**Pseudomonas aeruginosa PA4582 (Band 7 domain-containing protein)**

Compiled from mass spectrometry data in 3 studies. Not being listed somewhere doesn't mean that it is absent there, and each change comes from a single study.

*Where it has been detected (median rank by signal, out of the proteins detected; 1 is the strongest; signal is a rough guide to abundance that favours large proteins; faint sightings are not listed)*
  cultured cells (Pseudomonas aeruginosa with Pseudomonas phage phiKZ) [#1500 of 3300 (1 study)]
  cultured cells [#1900 of 3300 (3 studies, 1500 to 2500)]

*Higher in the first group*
  aztreonam (4 h) vs untreated 4 h control [Pseudomonas aeruginosa clinical isolate LESB58 grown in cation-adjusted Mueller-Hinton broth]: 2.7× (n=4)
  carbenicillin (4 h) vs untreated 4 h control [Pseudomonas aeruginosa clinical isolate LESB58 grown in cation-adjusted Mueller-Hinton broth]: 2.6× (n=4)